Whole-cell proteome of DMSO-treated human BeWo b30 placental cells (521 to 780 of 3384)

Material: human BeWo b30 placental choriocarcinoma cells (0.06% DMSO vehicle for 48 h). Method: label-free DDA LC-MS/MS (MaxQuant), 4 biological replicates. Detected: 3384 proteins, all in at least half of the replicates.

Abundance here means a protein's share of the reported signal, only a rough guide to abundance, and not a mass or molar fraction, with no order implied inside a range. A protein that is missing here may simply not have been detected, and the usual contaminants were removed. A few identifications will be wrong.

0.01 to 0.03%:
- AATF (Protein AATF) [Q9NY61]
- ACTC1 (Actin, alpha cardiac muscle 1) [P68032]
- ACTL6A (Actin-like protein 6A) [O96019]
- AHCTF1 (Protein ELYS) [Q8WYP5]
- AIMP1 (Aminoacyl tRNA synthase complex-interacting multifunctional protein 1) [Q12904]
- AK2 (Adenylate kinase 2, mitochondrial) [P54819]
- AKR1B1 (Aldo-keto reductase family 1 member B1) [P15121]
- ANLN (Anillin) [Q9NQW6]
- ANXA11 (Annexin A11) [P50995]
- APEX1 (DNA repair nuclease/redox regulator APEX1) [P27695]
- API5 (Apoptosis inhibitor 5) [Q9BZZ5]
- ARHGDIA (Rho GDP-dissociation inhibitor 1) [P52565]
- ARL3 (ADP-ribosylation factor-like protein 3) [P36405]
- ARPC5 (Actin-related protein 2/3 complex subunit 5) [O15511]
- ATIC (Bifunctional purine biosynthesis protein ATIC) [P31939]
- ATP5F1D (ATP synthase F(1) complex subunit delta, mitochondrial) [P30049]
- ATP6V1E1 (V-type proton ATPase subunit E 1) [P36543]
- BANF1 (Barrier-to-autointegration factor) [O75531]
- BCAS2 (Pre-mRNA-splicing factor SPF27) [O75934]
- BIN1 (Myc box-dependent-interacting protein 1) [O00499]
- BOLA2 (BolA-like protein 2) [Q9H3K6]
- BUB3 (Mitotic checkpoint protein BUB3) [O43684]
- CAPG (Macrophage-capping protein) [P40121]
- CAT [Y-FGCZCont00193]
- CBX5 (Chromobox protein homolog 5) [P45973]
- CCDC12 (Coiled-coil domain-containing protein 12) [Q8WUD4]
- CCDC47 (PAT complex subunit CCDC47) [Q96A33]
- CCT4 (T-complex protein 1 subunit delta) [P50991]
- CDK1 (Cyclin-dependent kinase 1) [P06493]
- CHCHD3 (MICOS complex subunit MIC19) [Q9NX63]
- CHMP4B (Charged multivesicular body protein 4b) [Q9H444]
- CHP1 (Calcineurin B homologous protein 1) [Q99653]
- CIAPIN1 (Anamorsin) [Q6FI81]
- CIRBP (Cold-inducible RNA-binding protein) [Q14011]
- CISD2 (CDGSH iron-sulfur domain-containing protein 2) [Q8N5K1]
- CLTB (Clathrin light chain B) [P09497]
- COPE (Coatomer subunit epsilon) [O14579]
- CPSF6 (Cleavage and polyadenylation specificity factor subunit 6) [Q16630]
- CSRP1 (Cysteine and glycine-rich protein 1) [P21291]
- CSTB (Cystatin-B) [P04080]
- CTSD [Y-FGCZCont00195]
- CZIB (CXXC motif containing zinc binding protein) [Q9NWV4]
- DAZAP1 (DAZ-associated protein 1) [Q96EP5]
- DCTPP1 (dCTP pyrophosphatase 1) [Q9H773]
- DDRGK1 (DDRGK domain-containing protein 1) [Q96HY6]
- DDX1 (ATP-dependent RNA helicase DDX1) [Q92499]
- DDX21 (Nucleolar RNA helicase 2) [Q9NR30]
- DDX39B (Spliceosome RNA helicase DDX39B) [Q13838]
- DDX46 (Probable ATP-dependent RNA helicase DDX46) [Q7L014]
- DLD (Dihydrolipoyl dehydrogenase, mitochondrial) [P09622]
- DNM1L (Dynamin-1-like protein) [O00429]
- DNTTIP2 (Deoxynucleotidyltransferase terminal-interacting protein 2) [Q5QJE6]
- DTYMK (Thymidylate kinase) [P23919]
- DYNLRB1 (Dynein light chain roadblock-type 1) [Q9NP97]
- EBNA1BP2 (Probable rRNA-processing protein EBP2) [Q99848]
- ECHS1 (Enoyl-CoA hydratase, mitochondrial) [P30084]
- ECI1 (Enoyl-CoA delta isomerase 1, mitochondrial) [P42126]
- EDF1 (Endothelial differentiation-related factor 1) [O60869]
- EEF1G (Elongation factor 1-gamma) [P26641]
- EFHD2 (EF-hand domain-containing protein D2) [Q96C19]
- EIF1AX (Eukaryotic translation initiation factor 1A, X-chromosomal) [P47813]
- EIF3G (Eukaryotic translation initiation factor 3 subunit G) [O75821]
- EIF3I (Eukaryotic translation initiation factor 3 subunit I) [Q13347]
- EIF4A1 (Eukaryotic initiation factor 4A-I) [P60842]
- EIF6 (Eukaryotic translation initiation factor 6) [P56537]
- ELAVL1 (ELAV-like protein 1) [Q15717]
- ELOB (Elongin-B) [Q15370]
- ENSA (Alpha-endosulfine) [O43768]
- ENY2 (Transcription and mRNA export factor ENY2) [Q9NPA8]
- EPS15 (Epidermal growth factor receptor substrate 15) [P42566]
- FAM50A (Protein FAM50A) [Q14320]
- FAM98B (Protein FAM98B) [Q52LJ0]
- FARSB (Phenylalanine--tRNA ligase beta subunit) [Q9NSD9]
- FIP1L1 (Pre-mRNA 3'-end-processing factor FIP1) [Q6UN15]
- FKBP4 (Peptidyl-prolyl cis-trans isomerase FKBP4) [Q02790]
- FNBP1L (Formin-binding protein 1-like) [Q5T0N5]
- GANAB (Neutral alpha-glucosidase AB) [Q14697]
- GATAD2A (Transcriptional repressor p66-alpha) [Q86YP4]
- GATD3 (Glutamine amidotransferase-like class 1 domain-containing protein 3, mitochondrial) [P0DPI2]
- GDI2 (Rab GDP dissociation inhibitor beta) [P50395]
- GIGYF2 (GRB10-interacting GYF protein 2) [Q6Y7W6]
- GLDC (Glycine dehydrogenase (decarboxylating), mitochondrial) [P23378]
- GLOD4 (Glyoxalase domain-containing protein 4) [Q9HC38]
- GM2A (Ganglioside GM2 activator) [P17900]
- GMFB (Glia maturation factor beta) [P60983]
- GNG12 (Guanine nucleotide-binding protein G(I)/G(S)/G(O) subunit gamma-12) [Q9UBI6]
- GOLGA2 (Golgin subfamily A member 2) [Q08379]
- GOLGB1 (Golgin subfamily B member 1) [Q14789]
- GON7 (EKC/KEOPS complex subunit GON7) [Q9BXV9]
- GORASP2 (Golgi reassembly-stacking protein 2) [Q9H8Y8]
- GOT1 (Aspartate aminotransferase, cytoplasmic) [P17174]
- GRB2 (Growth factor receptor-bound protein 2) [P62993]
- GRHPR (Glyoxylate reductase/hydroxypyruvate reductase) [Q9UBQ7]
- GRPEL1 (GrpE protein homolog 1, mitochondrial) [Q9HAV7]
- GTF2F2 (General transcription factor IIF subunit 2) [P13984]
- H3C15 (Histone H3.2) [Q71DI3]
- HCFC1 (Host cell factor 1) [P51610]
- HDGFL2 (Hepatoma-derived growth factor-related protein 2) [Q7Z4V5]
- HDLBP (Vigilin) [Q00341]
- HEXIM1 (Protein HEXIM1) [O94992]
- HMOX2 (Heme oxygenase 2) [P30519]
- HPRT1 (Hypoxanthine-guanine phosphoribosyltransferase) [P00492]
- HSBP1 (Heat shock factor-binding protein 1) [O75506]
- IK (Protein Red) [Q13123]
- IMMT (MICOS complex subunit MIC60) [Q16891]
- INF2 (Inverted formin-2) [Q27J81]
- IPO5 (Importin-5) [O00410]
- IRF2BPL (Probable E3 ubiquitin-protein ligase IRF2BPL) [Q9H1B7]
- IRGQ (Immunity-related GTPase family Q protein) [Q8WZA9]
- KANK4 (KN motif and ankyrin repeat domain-containing protein 4) [Q5T7N3]
- KIF5B (Kinesin-1 heavy chain) [P33176]
- KLC1 (Kinesin light chain 1) [Q07866]
- LAMTOR5 (Ragulator complex protein LAMTOR5) [O43504]
- LARP1 (La-related protein 1) [Q6PKG0]
- LGALS1 (Galectin-1) [P09382]
- LMAN1 (Protein ERGIC-53) [P49257]
- LUC7L3 (Luc7-like protein 3) [O95232]
- M6PR (Cation-dependent mannose-6-phosphate receptor) [P20645]
- MARCKSL1 (MARCKS-related protein) [P49006]
- MCM3 (DNA replication licensing factor MCM3) [P25205]
- MCRIP1 (Mapk-regulated corepressor-interacting protein 1) [C9JLW8]
- MDH1 (Malate dehydrogenase, cytoplasmic) [P40925]
- MESD (LRP chaperone MESD) [Q14696]
- MIF (Macrophage migration inhibitory factor) [P14174]
- MPHOSPH10 (U3 small nucleolar ribonucleoprotein protein MPP10) [O00566]
- MPZL1 (Myelin protein zero-like protein 1) [O95297]
- MRPL50 (Large ribosomal subunit protein mL50) [Q8N5N7]
- MSI2 (RNA-binding protein Musashi homolog 2) [Q96DH6]
- MYCBP (c-Myc-binding protein) [Q99417]
- NAMPT (Nicotinamide phosphoribosyltransferase) [P43490]
- NANS (N-acetylneuraminate-9-phosphate synthase) [Q9NR45]
- NCAPH (Condensin complex subunit 2) [Q15003]
- NDUFA4 (Cytochrome c oxidase subunit NDUFA4) [O00483]
- NDUFA5 (NADH dehydrogenase [ubiquinone] 1 alpha subcomplex subunit 5) [Q16718]
- NDUFA8 (NADH dehydrogenase [ubiquinone] 1 alpha subcomplex subunit 8) [P51970]
- NDUFS6 (NADH dehydrogenase [ubiquinone] iron-sulfur protein 6, mitochondrial) [O75380]
- NDUFV2 (NADH dehydrogenase [ubiquinone] flavoprotein 2, mitochondrial) [P19404]
- NFU1 (NFU1 iron-sulfur cluster scaffold homolog, mitochondrial) [Q9UMS0]
- NLRP2 (NACHT, LRR and PYD domains-containing protein 2) [Q9NX02]
- NOLC1 (Nucleolar and coiled-body phosphoprotein 1) [Q14978]
- NOP2 (28S rRNA (cytosine(4447)-C(5))-methyltransferase) [P46087]
- NUCB2 (Nucleobindin-2) [P80303]
- NUP50 (Nuclear pore complex protein Nup50) [Q9UKX7]
- NUP62 (Nuclear pore glycoprotein p62) [P37198]
- OS9 (Protein OS-9) [Q13438]
- OSTF1 (Osteoclast-stimulating factor 1) [Q92882]
- OTUB1 (Ubiquitin thioesterase OTUB1) [Q96FW1]
- PABPN1 (Polyadenylate-binding protein 2) [Q86U42]
- PAFAH1B3 (Platelet-activating factor acetylhydrolase IB subunit alpha1) [Q15102]
- PAICS (Bifunctional phosphoribosylaminoimidazole carboxylase/phosphoribosylaminoimidazole succinocarboxamide synthetase) [P22234]
- PALLD (Palladin) [Q8WX93]
- PAXX (Protein PAXX) [Q9BUH6]
- PBXIP1 (Pre-B-cell leukemia transcription factor-interacting protein 1) [Q96AQ6]
- PCBP2 (Poly(rC)-binding protein 2) [Q15366]
- PCNP (PEST proteolytic signal-containing nuclear protein) [Q8WW12]
- PDCD6IP (Programmed cell death 6-interacting protein) [Q8WUM4]
- PEA15 (Astrocytic phosphoprotein PEA-15) [Q15121]
- PEX19 (Peroxisomal biogenesis factor 19) [P40855]
- PFAS (Phosphoribosylformylglycinamidine synthase) [O15067]
- PFDN1 (Prefoldin subunit 1) [O60925]
- PGM1 (Phosphoglucomutase-1) [P36871]
- PGP (Glycerol-3-phosphate phosphatase) [A6NDG6]
- PGRMC2 (Membrane-associated progesterone receptor component 2) [O15173]
- PRDX4 (Peroxiredoxin-4) [Q13162]
- PRRC2A (Protein PRRC2A) [P48634]
- PSIP1 (PC4 and SFRS1-interacting protein) [O75475]
- PSMA1 (Proteasome subunit alpha type-1) [P25786]
- PSMA3 (Proteasome subunit alpha type-3) [P25788]
- PSMA6 (Proteasome subunit alpha type-6) [P60900]
- PSMB1 (Proteasome subunit beta type-1) [P20618]
- PSMB7 (Proteasome subunit beta type-7) [Q99436]
- PSMC5 (26S proteasome regulatory subunit 8) [P62195]
- PSMD13 (26S proteasome non-ATPase regulatory subunit 13) [Q9UNM6]
- PSMD2 (26S proteasome non-ATPase regulatory subunit 2) [Q13200]
- PSMD4 (26S proteasome non-ATPase regulatory subunit 4) [P55036]
- PTGES3 (Prostaglandin E synthase 3) [Q15185]
- PTMS (Parathymosin) [P20962]
- PYM1 (Partner of Y14 and mago) [Q9BRP8]
- RAB11FIP1 (Rab11 family-interacting protein 1) [Q6WKZ4]
- RACK1 (Small ribosomal subunit protein RACK1) [P63244]
- RAN (GTP-binding nuclear protein Ran) [P62826]
- RANGAP1 (Ran GTPase-activating protein 1) [P46060]
- RBM12 (RNA-binding protein 12) [Q9NTZ6]
- RBM27 (RNA-binding protein 27) [Q9P2N5]
- RNF213 (E3 ubiquitin-protein ligase RNF213) [Q63HN8]
- RPA3 (Replication protein A 14 kDa subunit) [P35244]
- RPE (Ribulose-phosphate 3-epimerase) [Q96AT9]
- RPL11 (Large ribosomal subunit protein uL5) [P62913]
- RPL22 (Large ribosomal subunit protein eL22) [P35268]
- RPRD1B (Regulation of nuclear pre-mRNA domain-containing protein 1B) [Q9NQG5]
- RPS10 (Small ribosomal subunit protein eS10) [P46783]
- RPS15 (Small ribosomal subunit protein uS19) [P62841]
- RPS3A (Small ribosomal subunit protein eS1) [P61247]
- RRS1 (Ribosome biogenesis regulatory protein homolog) [Q15050]
- SAP18 (Histone deacetylase complex subunit SAP18) [O00422]
- SCP2 (Sterol carrier protein 2) [P22307]
- SF3B1 (Splicing factor 3B subunit 1) [O75533]
- SF3B4 (Splicing factor 3B subunit 4) [Q15427]
- SHMT2 (Serine hydroxymethyltransferase, mitochondrial) [P34897]
- SLC2A1 (Solute carrier family 2, facilitated glucose transporter member 1) [P11166]
- SLIRP (SRA stem-loop-interacting RNA-binding protein, mitochondrial) [Q9GZT3]
- SMAP (Small acidic protein) [O00193]
- SMARCE1 (SWI/SNF-related matrix-associated actin-dependent regulator of chromatin subfamily E member 1) [Q969G3]
- SNRPD2 (Small nuclear ribonucleoprotein Sm D2) [P62316]
- SNRPG (Small nuclear ribonucleoprotein G) [P62308]
- SNX3 (Sorting nexin-3) [O60493]
- SOD2 (Superoxide dismutase [Mn], mitochondrial) [P04179]
- SPAG9 (C-Jun-amino-terminal kinase-interacting protein 4) [O60271]
- SRI (Sorcin) [P30626]
- SRRM1 (Serine/arginine repetitive matrix protein 1) [Q8IYB3]
- SRSF10 (Serine/arginine-rich splicing factor 10) [O75494]
- SRSF5 (Serine/arginine-rich splicing factor 5) [Q13243]
- SRSF6 (Serine/arginine-rich splicing factor 6) [Q13247]
- SSRP1 (FACT complex subunit SSRP1) [Q08945]
- STK26 (Serine/threonine-protein kinase 26) [Q9P289]
- STMN2 (Stathmin-2) [Q93045]
- SUMF2 (Inactive C-alpha-formylglycine-generating enzyme 2) [Q8NBJ7]
- SUMO1 [Y-FGCZCont00093]
- SWAP70 (Switch-associated protein 70) [Q9UH65]
- TCEA1 (Transcription elongation factor A protein 1) [P23193]
- TCP1 (T-complex protein 1 subunit alpha) [P17987]
- TES (Testin) [Q9UGI8]
- TFAM (Transcription factor A, mitochondrial) [Q00059]
- TFG (Protein TFG) [Q92734]
- THOC3 (THO complex subunit 3) [Q96J01]
- TJP1 (Tight junction protein 1) [Q07157]
- TJP2 (Tight junction protein 2) [Q9UDY2]
- TMED10 (Transmembrane emp24 domain-containing protein 10) [P49755]
- TNKS1BP1 (182 kDa tankyrase-1-binding protein) [Q9C0C2]
- TOMM34 (Mitochondrial import receptor subunit TOM34) [Q15785]
- TOMM5 (Mitochondrial import receptor subunit TOM5 homolog) [Q8N4H5]
- TOMM70 (Mitochondrial import receptor subunit TOM70) [O94826]
- TRMT112 (Multifunctional methyltransferase subunit TRM112-like protein) [Q9UI30]
- TTC1 (Tetratricopeptide repeat protein 1) [Q99614]
- TUBA1C (Tubulin alpha-1C chain) [Q9BQE3]
- TXLNA (Alpha-taxilin) [P40222]
- UBAP2 (Ubiquitin-associated protein 2) [Q5T6F2]
- UBE2C [Y-FGCZCont00194]
- UBE2H (Ubiquitin-conjugating enzyme E2 H) [P62256]
- UBE2T (Ubiquitin-conjugating enzyme E2 T) [Q9NPD8]
- UBTF (Nucleolar transcription factor 1) [P17480]
- UBXN1 (UBX domain-containing protein 1) [Q04323]
- UGP2 (UTP--glucose-1-phosphate uridylyltransferase) [Q16851]
- UQCRC1 (Cytochrome b-c1 complex subunit 1, mitochondrial) [P31930]
- UTP14A (U3 small nucleolar RNA-associated protein 14 homolog A) [Q9BVJ6]
- VAPB (Vesicle-associated membrane protein-associated protein B/C) [O95292]
- VBP1 (Prefoldin subunit 3) [P61758]
- VPS4B (Vacuolar protein sorting-associated protein 4B) [O75351]
- WBP11 (WW domain-binding protein 11) [Q9Y2W2]
- XRCC5 (X-ray repair cross-complementing protein 5) [P13010]
- XRCC6 (X-ray repair cross-complementing protein 6) [P12956]
- YARS1 (Tyrosine--tRNA ligase, cytoplasmic) [P54577]
- YBX3 (Y-box-binding protein 3) [P16989]
- YWHAQ (14-3-3 protein theta) [P27348]
- ZC3H14 (Zinc finger CCCH domain-containing protein 14) [Q6PJT7]
- ZCCHC8 (Zinc finger CCHC domain-containing protein 8) [Q6NZY4]
- ZFR (Zinc finger RNA-binding protein) [Q96KR1]
- ZNF207 (BUB3-interacting and GLEBS motif-containing protein ZNF207) [O43670]
- ZPR1 (Zinc finger protein ZPR1) [O75312]
- ZRANB2 (Zinc finger Ran-binding domain-containing protein 2) [O95218]